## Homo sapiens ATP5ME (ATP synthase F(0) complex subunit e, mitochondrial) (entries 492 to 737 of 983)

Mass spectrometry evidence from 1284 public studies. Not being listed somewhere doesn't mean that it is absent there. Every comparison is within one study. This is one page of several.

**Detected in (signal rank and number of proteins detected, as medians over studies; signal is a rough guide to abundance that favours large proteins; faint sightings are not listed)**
- regulatory T cells	no. 1200 of 3100 (1 study)
- liver microtissues	no. 810 of 1300 (1 study)
- meninges	no. 1200 of 2800 (2 studies, 950 to 1400)
- NALM-6 cells	no. 2000 of 8100 (1 study)
- blood neutrophils	no. 1400 of 4000 (7 studies, 620 to 2000)
- CD34+ bone marrow cells	no. 1400 of 4100 (1 study)
- RCC4 cells	no. 1800 of 6300 (1 study)
- placenta barrier model	no. 1900 of 7000 (1 study)
- RS4;11 cells	no. 1700 of 5800 (1 study)
- Huh7 cells (Homo sapiens with Severe acute respiratory syndrome coronavirus 2)	no. 1700 of 5900 (2 studies, 1600 to 1900)
- proximal colon	no. 900 of 1600 (1 study)
- WM-266-4 cells	no. 1100 of 2500 (1 study)
- A549 cells (Homo sapiens with Human adenovirus C serotype 5)	no. 1700 of 5600 (1 study)
- KMS-34 cells	no. 1600 of 4700 (1 study)
- LUHMES cells	no. 1600 of 4700 (2 studies, 690 to 2500)
- bronchial epithelial cells	no. 1200 of 2700 (2 studies, 1100 to 1300)
- SK-MEL-2 cells	no. 1900 of 6600 (1 study)
- naive T cells	no. 1700 of 5400 (1 study)
- RKO cells	no. 1700 of 5600 (6 studies, 750 to 2800)
- U1 cells (Homo sapiens with Human immunodeficiency virus 1)	no. 1900 of 6400 (1 study)
- umbilical cord blood	no. 1100 of 2200 (1 study)
- BT-474 cells	no. 2100 of 7700 (2 studies, 1100 to 3000)
- pancreatic stellate cells	no. 1500 of 4200 (1 study)
- SK-N-SH cells (Homo sapiens with Japanese encephalitis virus)	no. 1300 of 3200 (1 study)
- iPS cells	no. 1600 of 4300 (3 studies, 540 to 1800)
- BT40 cells	no. 1600 of 4600 (1 study)
- choroid plexus organoids	no. 1900 of 6300 (1 study)
- Capan-2 cells	no. 1500 of 3700 (2 studies, 1200 to 1700)
- gastric tumor tissue immune cells	no. 980 of 1600 (1 study)
- cerebral organoids	no. 1800 of 5700 (8 studies, middle half 910 to 2400)
- T2 cells	no. 1700 of 4700 (1 study)
- B cells	no. 1300 of 2900 (3 studies, 400 to 2400)
- PLB-985 cells	no. 1900 of 5900 (1 study)
- mammary xenograft tumor (Homo sapiens with Mus musculus)	no. 2200 of 8100 (1 study)
- PL45 cells	no. 1200 of 2500 (1 study)
- fibroblastic foci	no. 1300 of 2700 (1 study)
- NCI-H1650 cells	no. 1400 of 3300 (1 study)
- bone marrow stromal cells	no. 960 of 1600 (1 study)
- monocytes	no. 1300 of 2800 (3 studies, 1300 to 1500)
- SKM-1 cells	no. 1900 of 6000 (1 study)
- acute myeloid leukemia cells	no. 1600 of 4300 (1 study)
- SK-N-SH cells (Homo sapiens with West Nile virus)	no. 1400 of 3200 (1 study)
- SW620 cells	no. 2000 of 6800 (3 studies, 840 to 4100)
- U937 cells	no. 1800 of 5400 (6 studies, 750 to 4200)
- induced regulatory T cells	no. 1500 of 3500 (1 study)
- A1847 cells	no. 1600 of 4400 (1 study)
- peripheral blood mononuclear cells	no. 1900 of 6100 (4 studies, 220 to 3400)
- cortical organoids	no. 1700 of 4800 (5 studies, 630 to 2200)
- MRC-5 cells	no. 1700 of 4700 (2 studies, 1000 to 2400)
- UM-UC-3 cells	no. 1600 of 4100 (2 studies, 1100 to 2100)
- Hep3B2.1-7 cells	no. 2000 of 6600 (1 study)
- SiHa cells (Homo sapiens with Human papillomavirus type 16)	no. 1600 of 3900 (1 study)
- Expi293F cells	no. 1500 of 3400 (1 study)
- pancreatic islets	no. 1700 of 4700 (3 studies, 400 to 3100)
- OCI-AML5 cells	no. 2000 of 5900 (1 study)
- CCRF-CEM cells	no. 1500 of 3600 (1 study)
- femoral artery	no. 1500 of 3600 (1 study)
- gastric tumor stroma	no. 1000 of 1500 (1 study)
- neural stem cell spheroids	no. 1300 of 2600 (1 study)
- pancreatic ductal adenocarcinoma cells	no. 970 of 1400 (1 study)
- PL-21 cells	no. 2000 of 5700 (1 study)
- honeycomb cyst airway	no. 1500 of 3500 (1 study)
- HBLAK cells	no. 1300 of 2400 (1 study)
- pancreatic stroma	no. 1200 of 2000 (1 study)
- KCNR cells	no. 2400 of 8700 (1 study)
- SUP-T1 cells	no. 1400 of 3100 (1 study)
- Panc-1 cells	no. 2100 of 6600 (5 studies, 560 to 3800)
- HSB-2 cells	no. 1500 of 3300 (1 study)
- HPNE cells	no. 1800 of 4900 (1 study)
- tumor	no. 2100 of 6200 (1 study)
- OCI cells	no. 1400 of 2900 (1 study)
- VM-Cub-1 cells	no. 1300 of 2400 (1 study)
- exocrine pancreas parenchyma	no. 1300 of 2500 (1 study)
- conventional CD4+ T cells	no. 1400 of 3000 (1 study)
- carotid atherosclerotic plaque	no. 1700 of 4400 (1 study)
- 293T cells	no. 1900 of 5400 (2 studies, 1700 to 2200)
- gastric tumor tissue	no. 1000 of 1500 (1 study)
- 293T cells (Homo sapiens with Severe acute respiratory syndrome coronavirus 2)	no. 2300 of 7600 (1 study)
- SNU-C5 cells (Homo sapiens with Escherichia coli)	no. 2500 of 9100 (1 study)
- Mono-Mac-6 cells	no. 2100 of 6000 (1 study)
- melanoma	no. 2300 of 7300 (3 studies, 500 to 5000)
- 92-1 cells	no. 1400 of 2900 (1 study)
- D283 Med cells	no. 2600 of 9600 (1 study)
- bone marrow mesenchymal progenitor cells	no. 1600 of 3500 (1 study)
- mitral valve	no. 1500 of 3000 (1 study)
- HPAF-II cells	no. 1700 of 3800 (2 studies, 1300 to 2000)
- AC16 cells (Homo sapiens with Severe acute respiratory syndrome coronavirus 2)	no. 1800 of 4400 (1 study)
- cortical plate	no. 1400 of 2600 (1 study)
- skin mast cells	no. 1500 of 2900 (1 study)
- 1BR3-hTERT cells	no. 2300 of 7400 (1 study)
- SUM159PT cells	no. 2000 of 5600 (4 studies, 200 to 3500)
- iPSC-derived retinal pigment epithelium	no. 2400 of 7600 (1 study)
- monocytes (Homo sapiens with Zika virus)	no. 1500 of 2800 (1 study)
- SU.86.86 cells	no. 2400 of 7900 (1 study)
- colorectal cancer organoids	no. 2200 of 6300 (2 studies, 1500 to 2900)
- 786-O cells	no. 1300 of 2200 (1 study)
- temporal artery	no. 1800 of 4200 (1 study)
- HaCaT cells (Homo sapiens with Human alphaherpesvirus 1)	no. 2300 of 6600 (1 study)
- iPSC-derived myoblasts	no. 2100 of 5700 (1 study)
- MKL-1 cells (Homo sapiens with Merkel cell polyomavirus)	no. 1700 of 3900 (1 study)
- skeletal muscle myotubes	no. 1600 of 3400 (2 studies, 1300 to 1900)
- LS174T cells	no. 1900 of 4700 (2 studies, 1600 to 2200)
- NB4 cells	no. 2200 of 6000 (1 study)
- activated CD4+ T cells	no. 1600 of 3400 (1 study)
- CD3+ T cells	no. 1600 of 3100 (1 study)
- Caco-2 cells (Homo sapiens with Severe acute respiratory syndrome coronavirus 2)	no. 2000 of 5100 (4 studies, 1300 to 2900)
- P12-ICHIKAWA cells	no. 1600 of 3300 (1 study)
- MDA-MB-468 cells	no. 2200 of 6200 (4 studies, 1400 to 3400)
- SNU-C5 cells	no. 2500 of 8000 (1 study)
- pancreatic neuroendocrine neoplasm	no. 2400 of 7000 (1 study)
- iris	no. 1500 of 2800 (1 study)
- OE33 cells	no. 2100 of 5500 (1 study)
- BxPC-3 cells	no. 1400 of 2400 (1 study)
- A549-ACE2 cells	no. 2100 of 5400 (2 studies, 1400 to 2800)
- COR-L24 cells	no. 2700 of 8500 (1 study)
- UPMD2 cells	no. 1600 of 3200 (1 study)
- foreskin fibroblasts	no. 1800 of 3900 (2 studies, 1500 to 2100)
- HPB-ALL cells	no. 1700 of 3200 (1 study)
- 2102Ep cells	no. 1600 of 3200 (1 study)
- SUIT-2 cells	no. 1500 of 2500 (1 study)
- A549 cells (Homo sapiens with Simian adenovirus Y25 with Severe acute respiratory syndrome coronavirus 2)	no. 2300 of 6400 (1 study)
- internal thoracic artery endothelial cells	no. 1600 of 3000 (1 study)
- KG-1a cells	no. 2300 of 6000 (1 study)
- cancer cell lines	no. 2500 of 6900 (2 studies, 2300 to 2600)
- MOLT-16 cells	no. 1700 of 3400 (1 study)
- BT-20 cells	no. 2300 of 6000 (2 studies, 790 to 3800)
- SKOV3-IP1 cells	no. 2400 of 6300 (1 study)
- A549 cells (Homo sapiens with Severe acute respiratory syndrome coronavirus 2)	no. 2000 of 4500 (3 studies, 1700 to 3700)
- ovarian carcinoma	no. 2000 of 4400 (1 study)
- ALL-SIL cells	no. 1700 of 3300 (1 study)
- KGN cells	no. 2000 of 4600 (2 studies, 1400 to 2600)
- air-liquid interface bronchial epithelial cultures (Homo sapiens with Rhinovirus C)	no. 1300 of 1900 (1 study)
- A673 cells	no. 2300 of 5900 (2 studies)
- MAST109 cells	no. 2800 of 8700 (1 study)
- GP2d cells	no. 2400 of 6200 (1 study)
- HepAD38 cells	no. 2000 of 4400 (1 study)
- Huh7 cells (Homo sapiens with MERS coronavirus)	no. 2500 of 6900 (1 study)
- PEER cells	no. 1800 of 3400 (1 study)
- HK-2 cells (Homo sapiens with Severe acute respiratory syndrome coronavirus 2)	no. 2000 of 4300 (1 study)
- ventricular zone	no. 1600 of 2600 (1 study)
- embryoid bodies	no. 2100 of 4700 (1 study)
- KG-1 cells	no. 2400 of 6000 (1 study)
- kidney tubular epithelial cells	no. 3000 of 9200 (1 study)
- pancreatic β-like cell spheroids	no. 1500 of 2400 (1 study)
- Mast97 cells	no. 2900 of 8700 (1 study)
- IMR-32 cells	no. 1800 of 3200 (1 study)
- SNU-423 cells	no. 2500 of 6600 (1 study)
- urothelial tumor cells	no. 1900 of 3700 (1 study)
- SK-N-SH cells (Homo sapiens with Severe acute respiratory syndrome coronavirus 2)	no. 2100 of 4600 (1 study)
- Calu-3 cells	no. 2700 of 7400 (2 studies, 2300 to 3100)
- bone marrow stromal stem cells	no. 1900 of 3700 (1 study)
- SET-2 cells	no. 2400 of 5900 (1 study)
- intestinal epithelial cell monolayers	no. 2300 of 5500 (1 study)
- MKN cells	no. 1500 of 2200 (1 study)
- TEX cells	no. 2700 of 6800 (1 study)
- mesenchymal stem cells	no. 2200 of 4800 (4 studies, 300 to 3600)
- iPSC-derived neural cells	no. 3000 of 8300 (1 study)
- H226 cells	no. 1800 of 3100 (1 study)
- MRC-5 cells (Homo sapiens with Simian adenovirus Y25 with Severe acute respiratory syndrome coronavirus 2)	no. 2500 of 5900 (1 study)
- trophectoderm stem cells	no. 1800 of 3000 (1 study)
- fibroblasts (Homo sapiens with Human betaherpesvirus 5)	no. 2700 of 6900 (1 study)
- CFPAC-1 cells	no. 1600 of 2300 (1 study)
- dermal microvascular endothelial cells	no. 2700 of 6700 (2 studies, 830 to 4500)
- cardiac fibroblasts	no. 1600 of 2400 (1 study)
- UT-7 cells	no. 2500 of 5900 (1 study)
- sonicate fluid	no. 1700 of 2700 (1 study)
- HFFF-TERT fibroblasts (Homo sapiens with Vaccinia virus)	no. 2700 of 6900 (2 studies, 1600 to 3800)
- Flp-In T-REx 293 cells	no. 3000 of 8300 (1 study)
- visceral adipose tissue	no. 1600 of 2500 (1 study)
- RERF-LC-KJ cells	no. 1900 of 3300 (1 study)
- OKF6/TERT1 cells	no. 2100 of 4100 (1 study)
- JeKo-1 cells	no. 2400 of 5500 (1 study)
- HFFF-TERT fibroblasts	no. 2700 of 6900 (2 studies, 1700 to 3700)
- H9 embryonic stem cells	no. 2300 of 4600 (1 study)
- SK-N-BE(2) cells (Homo sapiens with Human alphaherpesvirus 3)	no. 2500 of 5600 (1 study)
- A549-ACE2 cells (Homo sapiens with Severe acute respiratory syndrome coronavirus 2)	no. 2500 of 5400 (2 studies, 1400 to 3500)
- PNT1A cells	no. 2500 of 5300 (1 study)
- OE19 cells	no. 1900 of 3200 (1 study)
- sputum	no. 1700 of 2600 (1 study)
- WaGa cells (Homo sapiens with Merkel cell polyomavirus)	no. 2200 of 4200 (1 study)
- metastatic pancreatic ductal adenocarcinoma tumor	no. 2900 of 7000 (1 study)
- vertebra bone marrow	no. 2600 of 5400 (1 study)
- spleen	no. 2000 of 3200 (1 study)
- A549-hACE2 cells	no. 2900 of 6700 (1 study)
- LN-229 cells	no. 1900 of 2900 (1 study)
- RT-112 cells	no. 1800 of 2600 (1 study)
- BT-549 cells	no. 2600 of 5400 (2 studies, 840 to 4400)
- HFFF2 cells (Homo sapiens with Human betaherpesvirus 5)	no. 2900 of 6800 (1 study)
- A549-hACE2 cells (Homo sapiens with Severe acute respiratory syndrome coronavirus 2)	no. 2900 of 6700 (1 study)
- endothelial cells	no. 2400 of 4300 (1 study)
- N/TERT keratinocytes	no. 2500 of 4700 (1 study)
- Calu-3 cells (Homo sapiens with Severe acute respiratory syndrome coronavirus 2)	no. 3100 of 7400 (4 studies, 1400 to 4200)
- thymus	no. 2000 of 3100 (1 study)
- hTERT RPE-1 cells	no. 3100 of 7100 (3 studies, 630 to 3200)
- HFFF-TERT fibroblasts (Homo sapiens with human cytomegalovirus)	no. 2800 of 5800 (1 study)
- 451Lu cells	no. 2400 of 4000 (1 study)
- SW1990 cells	no. 3200 of 7000 (1 study)
- adipose-derived stem cells	no. 2100 of 3100 (1 study)
- UPMM3 cells	no. 2200 of 3200 (1 study)
- synovial membrane	no. 3200 of 7000 (1 study)
- SW48 cells	no. 2200 of 3400 (1 study)
- JSQ-3 cells	no. 2200 of 3300 (1 study)
- AsPC-1 cells	no. 2400 of 4000 (3 studies, 940 to 3500)
- HFFF2 cells	no. 3200 of 6700 (1 study)
- neuroblastoma cells	no. 2400 of 3800 (1 study)
- pelvis bone marrow	no. 2900 of 5500 (1 study)
- stem cell-derived islets	no. 2700 of 4700 (1 study)
- mesangial cells	no. 3400 of 6800 (1 study)
- cultured breast cell line	no. 3400 of 6900 (1 study)
- thoracic aorta	no. 3400 of 6800 (1 study)
- HFFF-TERT fibroblasts (Homo sapiens with Human betaherpesvirus 5)	no. 3500 of 7000 (2 studies, 2800 to 4300)
- meibomian gland carcinoma cells	no. 2600 of 3800 (1 study)
- testis	no. 3200 of 5700 (1 study)
- HCCLM3 cells	no. 3300 of 5800 (1 study)
- SK-MEL-239 cells	no. 2900 of 4700 (1 study)
- T-ALL cells	no. 3700 of 7500 (1 study)
- limbal epithelial stem cells	no. 2800 of 4100 (1 study)
- iPSC-derived neuronal cells	no. 3800 of 7600 (1 study)
- fibroblasts (Homo sapiens with Murine respirovirus)	no. 3700 of 7300 (1 study)
- A-498 cells	no. 3900 of 7400 (1 study)
- SCaBER cells	no. 3400 of 5400 (1 study)
- cervical squamous cell carcinoma cells	no. 3700 of 6300 (1 study)
- OECM-1 cells	no. 3800 of 6700 (1 study)
- HPAC cells	no. 3700 of 6100 (1 study)
- A549-ACE2 cells (Homo sapiens with Severe acute respiratory syndrome-related coronavirus)	no. 3600 of 5700 (1 study)
- fibroblasts (Homo sapiens with human cytomegalovirus)	no. 3900 of 6600 (1 study)
- OVCAR-8 cells	no. 3800 of 6300 (2 studies, 3300 to 4300)
- KBM-7 cells	no. 4200 of 7500 (1 study)
- K029A cells	no. 4000 of 6600 (1 study)
- Panc 10.05 cells	no. 3700 of 5500 (1 study)
- MCF7 and T47D cells	no. 4300 of 7400 (1 study)
- iPSC-derived astrocytes (Homo sapiens with JC polyomavirus)	no. 4500 of 7600 (1 study)
- urothelial cells	no. 4500 of 7500 (1 study)
- urothelial cells (Homo sapiens with BK polyomavirus)	no. 4500 of 7500 (1 study)
- ovarian clear cell carcinoma cells	no. 4100 of 6100 (1 study)
- renal proximal tubular epithelial cells	no. 4700 of 7500 (1 study)
- 1321N1 cells	no. 5600 of 11000 (1 study)
- GSC456 glioblastoma stem cells	no. 4600 of 7000 (1 study)
- THP-1 macrophages (Homo sapiens with Vaccinia virus)	no. 4700 of 7200 (1 study)
- renal proximal tubular epithelial cells (Homo sapiens with BK polyomavirus)	no. 4800 of 7500 (1 study)
- LM2 cells	no. 4800 of 7400 (1 study)
- NCI-H1568 cells	no. 4900 of 7200 (1 study)
- LS1034 cells	no. 5300 of 7900 (1 study)
- lymphoma cell lines	no. 5700 of 9100 (1 study)

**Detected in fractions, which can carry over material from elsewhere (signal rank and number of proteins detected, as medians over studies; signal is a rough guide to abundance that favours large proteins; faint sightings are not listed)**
- HAP1 cells, mitochondria	no. 24 of 2700 (1 study)
- induced pluripotent stem cells, mitochondria-enriched membranes	no. 33 of 3300 (1 study)